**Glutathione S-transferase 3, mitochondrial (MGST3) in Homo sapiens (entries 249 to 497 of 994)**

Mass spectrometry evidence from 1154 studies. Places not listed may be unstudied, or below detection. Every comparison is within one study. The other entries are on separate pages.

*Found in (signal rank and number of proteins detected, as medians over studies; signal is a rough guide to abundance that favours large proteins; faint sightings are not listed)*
• placenta barrier model  rank 1500 of 7000 (1 study)
• HGEK-16 gingival keratinocytes (Homo sapiens with Aggregatibacter aphrophilus with Aggregatibacter actinomycetemcomitans)  rank 1000 of 3300 (1 study)
• liver spheroids  rank 1100 of 3700 (2 studies, 750 to 1500)
• Mast97 cells  rank 1700 of 8700 (1 study)
• Huh1 cells  rank 1400 of 5900 (2 studies, 1100 to 1700)
• T47D cells  rank 1200 of 4600 (6 studies, 650 to 3800)
• PEO1 cells  rank 1400 of 6300 (1 study)
• LS174T cells  rank 1300 of 4700 (2 studies, 920 to 1600)
• iPSC-derived microglia  rank 1500 of 6500 (3 studies, 450 to 3100)
• A431 cells  rank 1400 of 6200 (2 studies, 660 to 2200)
• bone marrow mesenchymal stromal cells  rank 1300 of 4800 (2 studies, 680 to 1900)
• stem cell-derived islets  rank 1300 of 4700 (1 study)
• HFF-1 cells  rank 1200 of 4000 (3 studies, 600 to 1200)
• Ishikawa cells  rank 1400 of 5400 (2 studies, 1000 to 1700)
• KCNR cells  rank 1700 of 8700 (1 study)
• 92-1 cells  rank 1000 of 2900 (1 study)
• MKN45 cells  rank 920 of 2400 (1 study)
• Merkel cell carcinoma xenograft tumor (Homo sapiens with Mus musculus)  rank 1900 of 11000 (1 study)
• bronchial epithelial cells  rank 1300 of 4600 (2 studies, 1200 to 1300)
• peripheral blood AML blasts  rank 1400 of 5500 (1 study)
• bone marrow mesenchymal progenitor cells  rank 1100 of 3500 (1 study)
• SGBS preadipocytes  rank 970 of 2600 (1 study)
• pancreatic β-like cell spheroids  rank 920 of 2400 (1 study)
• DKFZ-BT66 cells  rank 1400 of 5700 (1 study)
• synovial fibroblasts  rank 1500 of 6000 (1 study)
• iPSC-derived cardiomyocyte differentiation culture  rank 1300 of 4400 (1 study)
• WI-38 cells  rank 960 of 2500 (1 study)
• ECRF24 cells  rank 1100 of 3300 (1 study)
• intermediate monocytes  rank 1200 of 4100 (1 study)
• BT-474 cells  rank 1700 of 7700 (2 studies, 530 to 2900)
• MM6 cells  rank 1500 of 5900 (1 study)
• tonsil  rank 900 of 2200 (1 study)
• DLD-1 cells  rank 1400 of 5600 (6 studies, 1200 to 1700)
• bronchial epithelial cells (Homo sapiens with Severe acute respiratory syndrome coronavirus 2)  rank 1400 of 5400 (1 study)
• U1 cells (Homo sapiens with Human immunodeficiency virus 1)  rank 1600 of 6400 (1 study)
• 2102Ep cells  rank 1100 of 3200 (1 study)
• breast  rank 1300 of 4200 (4 studies, 740 to 3000)
• PC-3 cells  rank 1500 of 6000 (8 studies, middle half 1100 to 1800)
• cerebral organoids  rank 1600 of 6800 (5 studies, 400 to 3600)
• CD4+ T cells  rank 1700 of 7700 (3 studies, 1100 to 3600)
• Mono-Mac-6 cells  rank 1500 of 6000 (1 study)
• SK-HEP-1 cells  rank 1200 of 3600 (1 study)
• pancreas  rank 1300 of 4400 (4 studies, 1100 to 1500)
• prostate cancer cells  rank 1800 of 8400 (2 studies, 1600 to 2000)
• pluripotent stem cell-derived neurons  rank 1300 of 4100 (1 study)
• Kasumi-1 cells  rank 1500 of 5900 (1 study)
• 293T cells (Homo sapiens with Severe acute respiratory syndrome coronavirus 2)  rank 1700 of 7600 (1 study)
• MKN cells  rank 950 of 2200 (1 study)
• proximal tubular epithelial cells  rank 1600 of 6400 (1 study)
• U937 cells  rank 1500 of 5400 (4 studies, 980 to 2600)
• HGEK-16 gingival keratinocytes (Homo sapiens with Aggregatibacter actinomycetemcomitans)  rank 1200 of 3300 (1 study)
• K562 cells  rank 1700 of 7000 (17 studies, middle half 1100 to 3300)
• Capan-2 cells  rank 1000 of 2400 (3 studies, 880 to 1100)
• exocrine pancreas parenchyma  rank 1000 of 2500 (1 study)
• QBI-293 cells  rank 1700 of 7000 (1 study)
• H1299 cells  rank 1700 of 7300 (3 studies, 990 to 4200)
• neurons  rank 1600 of 5800 (1 study)
• bone marrow reticulocytes  rank 860 of 1700 (1 study)
• DKFZ-BT40 cells  rank 1500 of 5600 (1 study)
• CFPAC-1 cells  rank 990 of 2300 (1 study)
• EGI-1 cells  rank 1600 of 5800 (1 study)
• H4 neuroglioma cells  rank 1200 of 3500 (1 study)
• UPMD2 cells  rank 1200 of 3200 (1 study)
• UMRC-2 cells  rank 1000 of 2400 (1 study)
• RCC4 cells  rank 1700 of 6300 (1 study)
• MCF10A cells  rank 1600 of 6000 (8 studies, middle half 1200 to 1900)
• pancreatic stroma  rank 1500 of 5300 (1 study)
• NCI-H1975 cells  rank 1200 of 3000 (1 study)
• A549-ACE2 cells  rank 1600 of 5700 (3 studies, 820 to 4200)
• skin organoid epidermis  rank 1800 of 7100 (1 study)
• MV4-11 cells  rank 1700 of 6700 (5 studies, 990 to 2800)
• CD34+ bone marrow cells  rank 1400 of 4100 (1 study)
• OVSAHO cells  rank 1500 of 5000 (1 study)
• HCCLM3 cells  rank 1600 of 5800 (1 study)
• dermal lymphatic endothelial cells  rank 1500 of 4600 (1 study)
• pancreatic cancer cell lines  rank 1300 of 3500 (1 study)
• induced pluripotent stem cells  rank 1900 of 7800 (14 studies, middle half 1300 to 4200)
• adipose-derived stem cells  rank 1200 of 3100 (1 study)
• HFE145 cells  rank 1100 of 2400 (1 study)
• UPMM3 cells  rank 1200 of 3200 (1 study)
• GP2d cells  rank 1700 of 6200 (1 study)
• pancreatic duct-like organoids  rank 1600 of 5200 (2 studies, 720 to 2400)
• OCI-AML5 cells  rank 1700 of 5900 (1 study)
• keratinocytes  rank 1400 of 4000 (5 studies, 780 to 3100)
• mature scar  rank 820 of 1400 (1 study)
• VCaP cells  rank 1700 of 6300 (2 studies, 1200 to 2300)
• meninges  rank 1200 of 2800 (2 studies, 670 to 1600)
• meibomian gland carcinoma cells  rank 1300 of 3800 (1 study)
• monocyte-derived dendritic cells  rank 1000 of 2100 (1 study)
• ReN-derived astrocytes  rank 1100 of 2300 (1 study)
• H4 cells  rank 1600 of 5100 (1 study)
• MM.1S cells  rank 1600 of 5600 (6 studies, 1100 to 5600)
• sperm  rank 1600 of 5000 (4 studies, 880 to 3300)
• U2OS cells  rank 1800 of 6400 (15 studies, middle half 1000 to 3000)
• AsPC-1 cells  rank 1400 of 4000 (3 studies, 830 to 2100)
• ACHN cells  rank 1300 of 3400 (1 study)
• RD cells  rank 1900 of 7700 (2 studies, 1300 to 2600)
• HT-1080 cells  rank 1600 of 5000 (5 studies, 950 to 4200)
• kidney organoids  rank 1400 of 3800 (2 studies, 810 to 1900)
• glioblastoma cells  rank 1600 of 5000 (6 studies, 480 to 3700)
• OE19 cells  rank 1300 of 3200 (1 study)
• A549-ACE2 cells (Homo sapiens with Severe acute respiratory syndrome coronavirus 2)  rank 1700 of 5700 (3 studies, 710 to 4200)
• mature monocyte-derived dendritic cells  rank 1400 of 3800 (1 study)
• iPSC-derived macrophages  rank 1500 of 4500 (4 studies, 180 to 1700)
• aortic endothelial cells  rank 1800 of 6100 (2 studies, 1300 to 2200)
• HMy2.C1R cells  rank 2000 of 7700 (1 study)
• esophagus  rank 1400 of 3900 (2 studies, 700 to 2200)
• monocyte-derived mature dendritic cells (Homo sapiens with Human alphaherpesvirus 2)  rank 1400 of 3900 (1 study)
• NT2-D1 cells  rank 1600 of 4800 (1 study)
• double-positive cells  rank 1700 of 5800 (1 study)
• blastocyst  rank 1700 of 5800 (1 study)
• colon organoids  rank 1700 of 5400 (2 studies, 940 to 2400)
• anus  rank 1200 of 2600 (1 study)
• HEK293T cells  rank 1700 of 5600 (30 studies, middle half 1500 to 2300)
• THP-1 macrophages  rank 1600 of 4800 (7 studies, 600 to 2200)
• ventricular zone  rank 1200 of 2600 (1 study)
• pancreatic islets  rank 1600 of 4700 (3 studies, 1500 to 1900)
• A549 cells (Homo sapiens with Human adenovirus C serotype 5)  rank 1700 of 5600 (1 study)
• MRC-5 cells  rank 820 of 1300 (1 study)
• HCC1937 cells  rank 1500 of 4100 (1 study)
• HT-29 cells  rank 2100 of 8300 (4 studies, 590 to 2600)
• gastric tumor tissue  rank 900 of 1500 (1 study)
• granulosa cells  rank 1500 of 4000 (4 studies, 840 to 2900)
• MAST109 cells  rank 2200 of 8700 (1 study)
• triple-negative breast cancer cells  rank 1100 of 2300 (1 study)
• A549 cells  rank 1800 of 6300 (24 studies, middle half 980 to 2300)
• CD8+ T cells  rank 1200 of 2600 (3 studies, 890 to 1900)
• kidney tubulointerstitium  rank 1900 of 6800 (1 study)
• OE33 cells  rank 1600 of 4600 (2 studies, 980 to 2200)
• kidney tubular epithelial cells  rank 2300 of 9200 (1 study)
• NUGC cells  rank 1100 of 2200 (1 study)
• N/TERT-1 keratinocytes  rank 2000 of 6900 (1 study)
• carotid atherosclerotic plaque  rank 1600 of 4400 (1 study)
• NCI-H838 cells  rank 1300 of 3100 (1 study)
• BxPC-3 cells  rank 1400 of 3300 (3 studies, 1400 to 1600)
• mature monocyte-derived dendritic cells (Homo sapiens with human herpesvirus 2)  rank 1500 of 3800 (1 study)
• LNCaP cells  rank 1900 of 6100 (6 studies, 620 to 2600)
• prostate  rank 1600 of 4700 (2 studies, 1100 to 2200)
• HEK293 cells  rank 1900 of 6200 (42 studies, middle half 1400 to 2400)
• trophoblast stem cells  rank 1700 of 5200 (2 studies, 1300 to 2200)
• AGS cells  rank 1800 of 5300 (3 studies, 890 to 2600)
• NB1 cells  rank 2200 of 8300 (2 studies, 980 to 3400)
• RKO cells  rank 2000 of 6600 (4 studies, 440 to 3700)
• colon goblet cells  rank 2000 of 6800 (1 study)
• intracellular in epithelial cells (Pseudomonas aeruginosa with Homo sapiens)  rank 1600 of 4200 (1 study)
• bone marrow mesenchymal stem cells  rank 1500 of 4000 (3 studies, 760 to 3800)
• T cells  rank 1500 of 3700 (7 studies, 1100 to 2600)
• coronary artery smooth muscle cells  rank 1500 of 3600 (2 studies, 950 to 2000)
• osteoblasts  rank 2100 of 7100 (1 study)
• HPAC cells  rank 1600 of 4300 (2 studies, 1200 to 2000)
• mesangial cells  rank 2100 of 6800 (1 study)
• retinal pigment epithelium  rank 2100 of 7100 (1 study)
• neural progenitor cells  rank 1900 of 5700 (3 studies, 1200 to 4100)
• aortic valve  rank 1500 of 3800 (1 study)
• SW48 cells  rank 1500 of 3400 (1 study)
• monocyte-derived mature dendritic cells  rank 1600 of 3900 (1 study)
• HBLAK cells  rank 1200 of 2400 (1 study)
• KG-1 cells  rank 2000 of 6000 (1 study)
• SaOS-2 cells  rank 1900 of 5400 (2 studies, 1600 to 2100)
• epidermis  rank 1100 of 2100 (2 studies, 990 to 1300)
• Panc 10.05 cells  rank 1900 of 5500 (1 study)
• SW1710 cells  rank 1300 of 2500 (1 study)
• THP-1 cells (Homo sapiens with Semliki Forest virus)  rank 1800 of 4900 (1 study)
• THP-1 cells  rank 1700 of 4600 (12 studies, middle half 1500 to 2000)
• SW1990 cells  rank 2100 of 7000 (1 study)
• HPNE cells  rank 1800 of 4900 (1 study)
• 293T cells  rank 1900 of 5400 (2 studies, 1800 to 2000)
• 786-O cells  rank 1000 of 1600 (1 study)
• head and neck squamous cell carcinoma tumor  rank 2500 of 9200 (1 study)
• tumor pericytes  rank 1900 of 5600 (1 study)
• infrarenal aorta  rank 1200 of 2300 (1 study)
• epidermal keratinocytes  rank 1500 of 3400 (2 studies, 410 to 2600)
• T24 cells  rank 2300 of 7700 (2 studies, 1100 to 3500)
• MEG-01 cells  rank 2200 of 7300 (2 studies, 680 to 3700)
• A673 cells  rank 2000 of 5900 (2 studies)
• PL45 cells  rank 1300 of 2500 (1 study)
• Caki-1 cells  rank 1500 of 3400 (1 study)
• pancreatic cancer cells  rank 2200 of 7000 (2 studies, 1200 to 3200)
• LP-1 cells  rank 2400 of 8100 (1 study)
• peripheral blood leukemia cells  rank 2000 of 5600 (3 studies, 1600 to 2200)
• prostate tumor orthograft (Homo sapiens with Mus musculus)  rank 1400 of 3000 (1 study)
• AMO-1 cells  rank 1900 of 5300 (1 study)
• OCI-AML2 cells  rank 2100 of 6100 (1 study)
• medulloblastoma  rank 2300 of 7700 (2 studies, 1200 to 3400)
• DU145 cells  rank 2100 of 6200 (2 studies, 1200 to 3000)
• A-498 cells  rank 2000 of 5300 (2 studies, 1500 to 2500)
• HEK293 Flp-In cells  rank 2500 of 8400 (1 study)
• cartilage chondrocytes  rank 1500 of 3100 (1 study)
• semen  rank 1100 of 1800 (1 study)
• AML cells  rank 2100 of 6300 (2 studies, 600 to 3700)
• SNU-387 cells  rank 2100 of 6300 (2 studies, 1900 to 2400)
• cultured cancer cells  rank 2500 of 8300 (1 study)
• platelets  rank 1600 of 3500 (4 studies, 1100 to 1900)
• RH36 cells  rank 1800 of 4300 (1 study)
• oocytes  rank 1200 of 1900 (1 study)
• breast tumor  rank 1600 of 3700 (6 studies, 890 to 2500)
• OCI-AML3 cells  rank 1800 of 4300 (3 studies, 1300 to 2500)
• peripheral blood mononuclear cells  rank 2000 of 5500 (4 studies, 1200 to 3400)
• glioma stem cells  rank 2300 of 7000 (3 studies, 2200 to 3100)
• SKM-1 cells  rank 2100 of 6000 (1 study)
• colon cancer cells  rank 2100 of 6100 (1 study)
• GAMG cells  rank 2300 of 7000 (2 studies, 730 to 3900)
• testis  rank 2100 of 5700 (1 study)
• UPMM2 cells  rank 1500 of 3000 (1 study)
• BT12 cells  rank 1300 of 2400 (1 study)
• WaGa cells (Homo sapiens with Merkel cell polyomavirus)  rank 1800 of 4200 (1 study)
• stratum corneum  rank 1600 of 3500 (1 study)
• SeAx cells  rank 1600 of 3500 (1 study)
• ABC-1 cells  rank 1600 of 3300 (1 study)
• NCI-H1568 cells  rank 2400 of 7200 (1 study)
• LUHMES cells  rank 1900 of 4700 (2 studies, 1500 to 2300)
• Huh7 cells (Homo sapiens with Severe acute respiratory syndrome coronavirus 2)  rank 2200 of 5900 (2 studies, 1800 to 2500)
• glioblastoma stem cells  rank 1500 of 2900 (2 studies, 1100 to 1900)
• SK-N-BE(2) cells  rank 2300 of 6600 (2 studies, 2100 to 2400)
• CD4+CCR6+ T cells  rank 2000 of 5000 (1 study)
• acute myeloid leukemia cells  rank 1900 of 4300 (1 study)
• SIG-M5 cells  rank 2200 of 5800 (1 study)
• hESC-derived organoids  rank 2400 of 7200 (1 study)
• Hs 766T cells  rank 1500 of 2700 (1 study)
• MDA-MB-231 cells  rank 2000 of 4900 (19 studies, middle half 1600 to 2600)
• olfactory neuroepithelial cells  rank 1600 of 2900 (1 study)
• SF188 cells  rank 1500 of 2800 (1 study)
• HLE-B3 cells  rank 2000 of 4600 (1 study)
• AC16 cells (Homo sapiens with Severe acute respiratory syndrome coronavirus 2)  rank 1900 of 4400 (1 study)
• SW620 cells  rank 2300 of 6500 (3 studies, 1100 to 2600)
• HCT-15 cells  rank 2100 of 5400 (1 study)
• LN-229 cells  rank 1500 of 2900 (1 study)
• MIA PaCa-2 cells  rank 2200 of 5600 (10 studies, middle half 1700 to 2800)
• left atrium  rank 2100 of 5300 (1 study)
• HSB-2 cells  rank 1700 of 3300 (1 study)
• nasal mucosa  rank 1800 of 4000 (1 study)
• colon submucosa/wall  rank 1600 of 3000 (1 study)
• SCC-25 cells  rank 1700 of 3300 (1 study)
• dental pulp stem cells  rank 1900 of 4400 (1 study)
• alveolar type 2 epithelial cells  rank 1500 of 2600 (1 study)
• melanoma  rank 2300 of 6100 (2 studies, 2000 to 2600)
• monocyte-derived mature dendritic cells (Homo sapiens with Human alphaherpesvirus 1)  rank 1800 of 3900 (1 study)
• induced neurons  rank 2300 of 5900 (5 studies, 1100 to 3500)
• EOL-1 cells  rank 2300 of 5900 (1 study)
• pancreatic tumor epithelium  rank 1700 of 3200 (1 study)
• HepG2 cells  rank 2500 of 7000 (16 studies, middle half 1600 to 3400)
• WM239A cells  rank 2500 of 7200 (1 study)
• pluripotent stem cells  rank 2200 of 5600 (1 study)
• RPE1 cells  rank 2000 of 4600 (3 studies, 1300 to 2800)
• OPM-2 cells  rank 2700 of 8100 (1 study)
• HUVEC-CS cells  rank 2300 of 5900 (1 study)
• SCaBER cells  rank 2200 of 5400 (1 study)
• blood neutrophils  rank 1900 of 4200 (4 studies, 1900 to 2000)
• iPSC-derived neuronal cells  rank 2600 of 7600 (1 study)